caffeate O-methyltransferase (LOC100780100) in Glycine max [C6TIJ7]

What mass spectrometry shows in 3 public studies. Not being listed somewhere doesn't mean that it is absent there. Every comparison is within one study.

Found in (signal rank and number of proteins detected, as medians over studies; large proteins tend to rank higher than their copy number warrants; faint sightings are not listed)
root [rank 820 of 5500 (1 study)]
radicle [rank 1100 of 3100 (1 study)]
leaf [rank 2300 of 7200 (1 study)]

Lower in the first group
50 mM CaCl2 vs water [radicles of germinating soybean seeds]: 2.1-fold (n=3)